Lipids of 12-month-old male mouse liver (Alb-Cre control)

These are livers of 12-month-old male mice that carry an albumin-Cre transgene with an intact Sart1 gene, used as controls for mice lacking Sart1 in hepatocytes. SART1 helps assemble the spliceosome, and its hepatocyte-specific deletion causes steatosis and eventually liver cancer. Lipids were extracted with methyl tert-butyl ether and analysed by reversed-phase LC–MS in negative ion mode.

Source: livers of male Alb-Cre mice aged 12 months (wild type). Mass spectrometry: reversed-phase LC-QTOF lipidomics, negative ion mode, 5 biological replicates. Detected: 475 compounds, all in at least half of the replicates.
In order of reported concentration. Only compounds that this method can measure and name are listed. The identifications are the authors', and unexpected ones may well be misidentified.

- PC 16:0_20:4
- PC 16:0_22:6
- PC 18:0_20:4
- PC 16:0_18:2
- PC 16:0_18:1
- PC 18:0_18:2
- PC 18:0_18:1
- PC 18:0_22:6
- PC 16:0_20:3
- PC 18:1_18:2
- PC 18:0_20:3
- PE 16:0_22:6
- PC 18:1_20:4
- PE 18:0_20:4
- PC 18:1_22:6
- FA 18:1
- PS 18:0_20:4
- PI 18:0_20:4
- PE 18:0_22:6
- PC 16:0_16:0
- PE 16:0_20:4
- PE 18:1_20:4
- FA 18:2
- PE 18:1_22:6
- PC 18:2_18:2
- PC 18:0_20:2
- FA 20:4
- PC 16:1_18:2
- PS 18:0_22:6
- FA 22:6
- PC 16:0_18:0
- PI 18:0_20:3
- PI 16:0_20:4
- PI 18:1_20:4
- PE 18:0_18:2
- FA 16:1
- PE 18:1_18:2
- LPI 18:0
- PS 18:0_22:4
- PE 16:0_18:2
- PC 16:1_20:4
- PC 15:0_18:2
- PS 16:0_22:6
- PC 20:0_20:4
- PE P-16:0_20:4
- LPE 20:4
- PC 15:0_20:4
- PE 18:0_18:1
- PE 16:0_22:5
- PS 18:0_20:3
- PS 38:4
- PC 18:2_19:0
- PC 17:0_18:2
- PI 18:1_18:2
- PC 18:2_18:3
- PE P-18:1_20:4
- PC 18:0_22:4
- PS 18:0_18:2
- PC 16:1_22:6
- PC 18:1_20:0
- PC 18:0_22:5
- PE P-18:0_20:4
- PS 16:0_20:4
- CL 18:2_18:2_18:2_18:2
- PS 18:0_18:1
- Cer 18:1;O2/24:1
- LPE 18:0
- PC 14:0_22:6
- PC O-18:1_16:0
- PI 18:0_18:2
- PC 17:0_20:4
- Taurocholic acid
- PE 20:0_20:4
- FA 20:1
- PC 19:0_20:4
- PC 15:1_18:1
- PE 16:0_18:1
- CL 18:1_18:2_18:2_18:2
- PC O-16:0_18:0
- Cer 18:1;O2/22:0
- PS 18:0_22:5
- Cer 18:1;O2/24:0
- Cer 18:2;O2/24:0
- LPE 16:0
- FA 20:3
- PI 18:0_22:6
- PE 18:0_22:4
- ST 27:1;O;S
- PC 20:4_22:6
- PG 16:0_18:1
- PS 18:1_20:4
- DMPE 16:1_22:5
- PC 20:0_22:6
- PI 16:0_18:2
- PG 18:1_22:6
- PC 20:0_20:3
- FA 22:5
- FA 22:4
- PE 18:0_22:5
- PC 16:1_18:3
- PE 16:1_20:4
- PE P-16:0_22:6
- PG 18:1_18:2
- PC 18:1_19:0
- PC O-18:1_20:4
- PC 14:0_18:2
- PC 20:2_20:4
- PE 17:0_20:4
- PI 18:0_22:4
- PE P-16:0_22:4
- PE P-18:0_18:2
- PC 17:1_18:2
- PS 20:1_20:4
- PG 22:6_22:6
- CL 18:1_18:1_18:2_18:2
- PE 19:0_20:4
- PC O-34:5
- PC 15:0_18:1
- PC O-16:0_20:4
- PC 20:1_22:6
- FA 20:2
- PE 18:1_20:1
- LPE 18:1
- PG 18:2_22:6
- Taurochenodeoxycholic acid
- Cer 18:1;O2/23:0
- PS 38:5
- PG 16:0_18:2
- PC 18:1_22:1
- PE 20:1_22:6
- PC 20:0_18:1
- OxPC 16:0_18:1
- PI 16:0_22:6
- LPE 22:4
- PE 20:1_20:4
- CL 18:2_18:2_18:2_20:3
- PE 18:0_20:3
- PI 19:0_20:4
- CL 16:1_18:2_18:2_18:2
- PI 17:0_20:4
- Cer 18:2;O2/24:1
- Cer 18:1;O2/22:1
- PE O-18:0_22:6
- FA 20:5
- PC O-36:5
- PS 18:1_22:6
- PC 17:0_20:3
- LPG 18:1
- PE P-18:0_22:6
- PI 18:0_18:1
- PG 18:1_20:4
- PC 20:0_22:5
- PS 42:2
- PC O-18:0_20:4
- PE P-18:0_22:4
- PE P-18:1_22:6
- PG 18:0_18:2
- PI 18:0_22:5
- PE 18:0_20:1
- Cer 18:1;O2/16:0
- PE P-20:0_20:4
- PE 17:1_20:4
- FAHFA 18:2_22:3
- CL 74:8
- PE O-18:0_20:4
- OxPC 16:0_22:5
- PE P-18:1_22:4
- PS 40:6
- PC O-20:0_20:4
- PE 16:1_18:2
- HexCer 18:1;O2/22:0
- FAHFA 18:1_20:3
- OxPC 16:0_18:2
- PE 20:0_22:6
- PS 20:0_22:6
- LPE 22:5
- PE P-18:1_22:5
- CL 16:1_18:1_18:1_18:2
- PS 18:1_18:1
- LPI 18:1
- PG 18:1_22:5
- PE 17:0_22:6
- Cer 18:2;O2/23:0
- FAHFA 20:4_22:3
- FA 22:1
- PE 16:1_22:6
- PG 18:2_20:4
- PE O-18:0_18:2
- DMPE 18:0_20:4
- LPI 16:0
- Cer 18:1;O2/20:0
- PG 20:4_22:6
- PC 18:2_24:0
- PS 17:1_18:0
- PE 20:4_22:1
- PG 22:5_22:6
- PI 20:1_20:4
- PE O-18:0_18:1
- PC 19:0_22:6
- PG 18:1_22:4
- FA 17:1
- PS 17:0_20:4
- HexCer 18:1;O2/24:1
- PG 18:2_18:2
- LPS 18:0
- PE 16:0_16:1
- PS 40:9
- Cer 18:1;O2/21:0
- PE 18:2_20:0
- PS 42:9
- PE 16:0_18:0
- PS P-18:0_20:4
- PE O-18:0_22:5
- CL 16:1_18:2_18:2_20:3
- PS 19:0_18:2
- PE 20:2_22:6
- PE 17:0_18:2
- PE P-20:0_22:6
- PS 20:4_20:4
- Cer 18:0;O2/24:1
- PS 19:0_22:6
- PA 16:0_18:1
- PC O-16:0_18:2
- DMPE 18:1_22:6
- PG 16:1_18:1
- PE O-18:0_22:4
- LPG 18:2
- PE 18:3_22:6
- PG 18:1_20:3
- ST 28:1;O;S
- DGGA 16:0_22:6
- PI 16:1_20:4
- PG 16:0_20:3
- PI 18:0_20:2
- LPI 20:3
- PI 18:1_22:6
- HexCer 18:1;O2/24:0
- PG 20:3_22:6
- Cer 18:0;O2/22:0
- PG 16:1_22:6
- PA 16:0_18:2
- PS 16:0_18:2
- HexCer 18:1;O2/23:0
- PC O-38:8
- PS 20:4_22:6
- DMPE 14:0_16:0
- FA 24:1
- PE 18:2_19:0
- FAHFA 22:6_22:3
- PG 20:4_22:4
- PI 16:1_18:2
- Cer 18:1;O2/25:0
- PE 18:2_22:0
- PI 38:2
- PE O-20:0_18:2
- PE 18:1_22:1
- DMPE 18:0_18:1
- PI 18:1_20:3;O
- PE 18:0_22:3
- PG 18:0_18:1
- PE 20:4_22:0
- FAHFA 18:1_18:0
- PE O-40:9
- PE 40:4
- Cer 18:0;O2/24:0
- PS P-16:0_22:6
- PI 20:0_20:3
- Cer 18:0;O2/23:0
- DGGA 16:0_18:2
- CL 16:1_18:1_16:1_18:2
- PE 19:0_22:6
- PG 18:0_20:4
- PE O-16:0_18:2
- PG 18:1_20:2
- OxPE 16:0_22:6
- CL 18:2_18:2_18:2_18:3
- PE 15:0_22:6
- Cer 18:1;O2/18:0
- LPS 20:4
- PA 16:0_20:4
- PI 18:0_20:5
- PG 16:0_20:4
- PE 18:0_24:4
- PG 22:4_22:6
- LPE 16:1
- PE 15:0_20:4
- PI 19:1_20:4
- PE 17:0_18:1
- PI 19:0_20:3
- ST 29:1;O;S
- PG 18:1_20:1
- PS 16:0_20:5
- Cer 18:0;O3/24:1
- PG 16:1_18:2
- HexCer 18:1;O2/20:0
- Cer 18:0;O2/22:1
- PS P-16:0_20:4
- LPE 20:3
- PE 18:0_18:0
- PG 20:1_22:6
- LPG 22:4
- PG 18:3_22:6
- PE 18:2_22:1
- PE 14:0_22:6
- Cer 18:0;O3/22:0
- PI 15:1_20:1
- CL 18:1_18:2_18:2_20:3
- HexCer 18:1;O2/22:1
- PI 17:0_20:3
- PG 16:0_16:1
- Cer 18:2;O2/22:1
- LPE 20:1
- LPI 18:2
- Cer 18:0;O3/24:0
- PS 38:1
- DGGA 16:1_22:6
- PE 18:2_20:1
- PA 16:0_22:6
- PE O-18:0_20:1
- PE 19:1_22:6
- LPS 22:6
- LPA 16:0
- PE 19:0_20:3
- PG 18:2_18:3
- Cer 18:0;O2/16:0
- PA 18:1_18:1
- PG 22:5_22:5
- PS P-18:0_22:5
- Cer 18:0;O2/20:0
- PE 18:1_22:0
- PE 18:2_19:1
- OxPI 18:0_20:4
- Cer 18:2;O2/20:0
- MLCL 18:2_18:2_18:1
- ST 28:2;O;S
- PE 42:5
- PI 20:4_20:4
- DGGA 16:0_18:1
- Cer 18:2;O2/21:0
- MLCL 18:2_18:2_18:2
- PA 16:1_20:4
- FAHFA 22:5_22:3
- PE 18:1_19:0
- LPE O-20:0
- DMPE 18:0_22:6
- Cer 18:0;O2/24:2
- PE P-16:0_16:0
- PS 38:7
- PA 16:1_18:2
- PG 20:3_22:4
- Cer 18:0;O2/21:0
- PG 20:5_22:6
- PA 18:0_20:4
- PG 38:5
- PE 17:1_18:2
- DGGA 16:1_18:2
- Cer 18:2;O2/24:2
- SL 16:0;O_16:0;O
- PE O-20:0_16:0
- PG 22:4_22:4
- LPS 16:0
- Cer 18:1;O2/19:0
- LPI 17:0
- PI 18:2_19:0
- CerP 40:1;O2
- PA 16:0_16:1
- Cer 18:2;O2/25:0
- LPI 20:0
- PI 18:3_20:4
- CL 70:3
- HexCer 18:1;O2/16:0
- PE 16:0_17:1
- DGGA 16:0_20:4
- HexCer 18:1;O2/21:0
- LPE 17:0
- DGGA 18:1_18:2
- LPI 19:0
- CerP 42:2;O2
- PE O-18:0_16:0
- LNAPE 20:4_16:0
- LPI 22:4
- LPE 20:0
- HexCer 18:1;O2/24:2
- DGGA 16:0_16:1
- LPS 18:1
- PA 14:0_18:2
- Cer 18:1;O2/15:0
- OxPI 38:4
- HexCer 18:0;O2/23:0
- LPE 22:3
- Cer 18:0;O2/18:0
- Cer 18:1;O2/26:1
- PG 17:1_22:6
- PI 20:0_22:6
- HexCer 18:0;O2/22:0
- CL 16:1_16:1_16:1_18:2
- DGGA 18:1_22:6
- Cer 18:1;O2/26:0
- PG 18:1_22:3
- PG 17:1_18:1
- DLCL 18:2_18:2
- PE 18:1_24:0
- Cer 18:0;O3/23:0
- Cer 18:0;O2/19:0
- Cer 34:2;O2
- PG 18:2_20:0
- PG 17:0_18:2
- HexCer 16:0;O2/26:1;O
- LPE 20:2
- PG 16:0_18:0
- GM3 34:1;2O
- Cer 18:2;O2/26:1
- HexCer 16:0;O2/26:0;O
- HBMP 16:0_18:1_18:2
- Cer 18:0;O3/16:0
- Cer 18:1;O2/26:2
- PG 16:1_16:1
- Cer 60:0;O3
- PG 16:0_17:1
- DGGA 18:2_18:3
- Cer 58:0;O3
- Cer 42:1;O2
- PI 18:1_20:3
- Cer 18:0;O3/20:0
- PG 18:0_22:6
- PG 16:1_18:3
- HexCer 18:0;O2/24:1
- HexCer 18:0;O2/25:0
- Cer 18:0;O2/25:0
- PG 17:1_18:2
- Cer 18:1;O2/17:0
- HBMP 16:0_18:1_22:6
- Cer 58:1;O3
- HexCer 18:1;O2/25:0 or HexCer 43:1;O2
- Cer 36:2;O2
- PG 16:0_16:0
- Cer 18:0;O2/20:1
- Cer 42:2;O2
- HexCer 18:0;O2/24:0
- BMP 16:0_18:2_18:2
- HBMP 52:1
- HexCer 18:0;O3/23:0;O
- Cer 18:0;O3/24:2
- Cer 42:0;O3
- Cer 40:0;O3
- Cer 18:0;O2/15:0
- PG 18:1_18:1
- HBMP 18:1_22:6_22:6
- PG 16:1_20:4
- HBMP 62:12
- HexCer 18:0;O2/20:0
- HBMP 60:12
- HexCer 18:1;O2/19:0
- Cer 18:0;O2/26:1
- Cer 44:2;O3
- HexCer 18:0;O2/22:1
- HexCer 18:1;O2/18:0
- HexCer 18:0;O2/24:2
- Cer 18:0;O3/18:0
- HexCer 18:1;O2/26:1
- Cer 44:1;O2
- HexCer 18:0;O2/14:0
- Cer 18:0;O2/18:1
- Cer 18:2;O2/19:0
- Cer 38:3;O2
- Cer 34:1;O2
- Cer 18:0;O2/17:0
- Cer 18:0;O2/16:1
- HexCer 18:1;O2/17:0
- HexCer 18:0;O2/26:0
- Cer 18:2;O2/18:1 or Cer 18:1;O2/18:2
- HexCer 18:0;O2/18:0
- HexCer 18:0;O2/26:1
- Cer 18:2;O2/17:0
- HexCer 18:0;O2/19:0

Arachidonate- and docosahexaenoate-bearing phosphatidylcholines (PC 16:0_20:4, PC 16:0_22:6, PC 18:0_20:4) dominate, with PE 16:0_22:6 and PE 18:0_20:4 the leading ethanolamine species. The conjugated bile acid taurocholic acid is also detected, consistent with liver tissue. Triacylglycerols and other neutral lipids are not measured in this negative-mode assay.